**Flt3-interacting zinc finger protein 1 (FIZ1) in Homo sapiens [Q96SL8]**

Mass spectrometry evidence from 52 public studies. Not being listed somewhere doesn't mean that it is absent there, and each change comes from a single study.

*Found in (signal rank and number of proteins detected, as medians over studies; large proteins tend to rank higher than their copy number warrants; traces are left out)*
• iPSC-derived macrophages  no. 1700 of 9100 (1 study)
• medulloblastoma  no. 2800 of 8200 (1 study)
• medulloblastoma tumor  no. 2900 of 8300 (1 study)
• HEK293T cells  no. 3800 of 7400 (2 studies, 2000 to 5600)
• skin tumor  no. 3900 of 6500 (1 study)
• D283 Med cells  no. 5000 of 9600 (1 study)
• TEX cells  no. 4300 of 6800 (1 study)
• induced pluripotent stem cells  no. 4900 of 8000 (4 studies, 4500 to 5400)
• Merkel cell carcinoma xenograft tumor (Homo sapiens with Mus musculus)  no. 5700 of 11000 (1 study)
• MV4-11 cells  no. 4800 of 7400 (1 study)
• Flp-In T-REx 293 cells  no. 5200 of 8300 (1 study)
• Huh7 cells  no. 6000 of 11000 (1 study)
• A549 cells  no. 5200 of 8000 (2 studies, 4800 to 5600)
• SW1463 cells  no. 5400 of 8600 (1 study)
• MCF-7 cells  no. 5300 of 8200 (2 studies, 5100 to 5500)
• hESC-derived organoids  no. 5000 of 7200 (1 study)
• HEK293 cells  no. 5600 of 8900 (5 studies, 4900 to 6900)
• NCI-H660 cells  no. 5800 of 9500 (1 study)
• MDA-MB-468 cells  no. 6200 of 11000 (1 study)
• cancer cell lines  no. 5100 of 7300 (1 study)
• LS180 cells  no. 6200 of 11000 (1 study)
• iPSC-derived cardiomyocytes  no. 6500 of 11000 (1 study)
• JJN-3 cells  no. 5800 of 8400 (1 study)
• A549 cells (Homo sapiens with Influenza A virus)  no. 5900 of 8600 (1 study)
• HCT116 cells  no. 6900 of 11000 (1 study)
• 1321N1 cells  no. 7200 of 11000 (1 study)
• SK-MEL-28 cells  no. 7600 of 11000 (1 study)

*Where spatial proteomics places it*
• nucleus  U2OS cells, NCI-H1568 cells, NCI-H1975 cells, NCI-H2009 cells, NCI-H727 cells, HEK293 cells, iNeurons
• high-density nucleosol, including ribosome  HCC827 cells, MCF7 cells, NCI-H322 cells, U251 cells

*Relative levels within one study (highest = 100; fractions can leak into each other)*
• HCC1187 cells 100, HCC1937 cells 84, MCF7 cells 75, HCC70 cells 71, down to SK-BR-3 cells 52
• SUM185PE cells 100, HCC1937 cells 100, BT-549 cells 56, HCC1599 cells 52, down to HCC2157 cells 41

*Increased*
• human HEK293 wild-type cells | hypoxia (1% O2, 1 week) vs normoxia (21% O2) | 2.1× (n=3)
• human HEK293T cells | MLN4924 (2 µM, 24 h) vs DMSO | 2× (n=3)
• human HEK293T cells | chronic heat stress 39 °C for 1 day vs 37 °C, wild type | 1.7× (n=3)
• human HEK293T cells | chronic heat stress 39 °C for 1 day vs 37 °C, Hsp90α knockout | 1.9× (n=3)
• human induced pluripotent stem cells 201B7 vs human dermal fibroblasts HDF1388 in culture | iPSC 201B7 vs parental dermal fibroblasts | 3.1× (n=3)
• human Ff-I01 iPSCs differentiated into hepatocyte-like cells in 2D culture | day 7 of differentiation vs day 0 iPSCs | 2.4× (n=3)
• human Ff-I01 iPSCs differentiated into hepatocyte-like cells in 2D culture | day 9 of differentiation vs day 0 iPSCs | 1.9× (n=3)
• human Ff-I01 iPSCs differentiated into hepatocyte-like cells in 2D culture | day 11 of differentiation vs day 0 iPSCs | 2.5× (n=3)
• human Ff-I01 iPSCs differentiated into hepatocyte-like cells in 2D culture | day 13 of differentiation vs day 0 iPSCs | 2.6× (n=3)
• human K029A melanoma cells | chronic BRAF-inhibitor resistant vs parental, both DMSO-treated | 1.4× (n=3)
• early-stage non-small cell lung cancer tumours | large cell neuroendocrine carcinoma vs adenocarcinoma | 1.8× (n=10)
• human OCI-Ly8 diffuse large B cell lymphoma cells | DOT1L inhibitor plus EZH2 inhibitor vs DMSO | 1.6× (n=4)
• human pluripotent stem cells differentiating into cerebral organoids | 4 days vs 0 min of differentiation | 1.5× (n=4)

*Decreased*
• human A375 melanoma cells | riboflavin-deficient vs 1 µM riboflavin medium, 144 h | 1.5× (n=5)
• 10-week cortical organoids differentiated from human induced pluripotent stem cells vs human induced pluripotent stem cells (UCLiOO017-A-1 line) | cortical organoids (IDMA medium) vs undifferentiated iPSCs | quantified only in iPSC (n=3)
• cultured human cells | covalent PIN1 inhibitor CL41 vs DMSO | 2.2× (n=2)
• cultured human cells | covalent PIN1 inhibitor CL71 vs DMSO | 1.9× (n=2)
• human KOLF2.1J iPSCs differentiated into neurons in culture | day 21 of neuronal differentiation vs undifferentiated iPSCs | 1.6× (n=5)
• human KOLF2.1J iPSCs differentiated into neurons in culture | day 28 of neuronal differentiation vs undifferentiated iPSCs | 2.2× (n=5)
• human K562 cells | 10-fold excess cysteine vs complete medium (24 h) | 2.1× (n=4)
• human MCF7 breast cancer cells | STARD7 shRNA knockdown vs control shRNA | 1.6× (n=3)
• human SW620 colorectal adenocarcinoma cells vs human SW480 colorectal adenocarcinoma cells | SW620 vs SW480 cells | 1.4× (n=3)
• human naive pluripotent stem cells differentiated in 2D culture toward trophectoderm | 2% DMSO vs N2B27 medium without DMSO | 1.9×

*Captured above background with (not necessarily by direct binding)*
• anti-FLAG pull-downs from human HEK293T cells | FLAG-SCRIB pull-down vs control pull-down | quantified only in SCRIB bait (n=9)

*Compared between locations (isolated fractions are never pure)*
• Homo sapiens HEK293F cells | nuclear fraction vs cytoplasmic fraction | quantified only in nucleus input (n=4)
• human neural stem cells | nucleus vs whole cell input | 2× higher (n=4)